# Canis lupus CSTB (Cystatin B)

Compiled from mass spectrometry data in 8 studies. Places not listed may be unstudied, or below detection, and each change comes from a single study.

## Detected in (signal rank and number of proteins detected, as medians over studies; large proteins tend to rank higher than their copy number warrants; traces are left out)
- endothelial colony-forming cells — no. 310 of 7200 (1 study)
- mammary gland stroma — no. 110 of 160 (1 study)
- MDCK cells (Canis lupus familiaris with Influenza A virus) — no. 560 of 1300 (1 study)
- SI-6 cells (Canis lupus familiaris with Influenza A virus) — no. 580 of 1300 (1 study)
- cerebrospinal fluid — no. 590 of 1000 (1 study)
- mammary tumor — no. 1000 of 2000 (1 study)

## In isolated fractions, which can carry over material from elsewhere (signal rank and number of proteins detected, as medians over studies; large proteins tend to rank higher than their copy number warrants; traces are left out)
- adipose-derived mesenchymal stem cells, culture medium — no. 140 of 770 (1 study)
- MDCK cells, extracellular vesicles — no. 130 of 570 (1 study)

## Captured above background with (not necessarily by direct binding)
- Pals1-APEX2-EGFP (0 min) vs NES-APEX2 control, in streptavidin pull-downs of APEX2 proximity-labelled proteins from MDCK-II cells: 2.3x (n=4)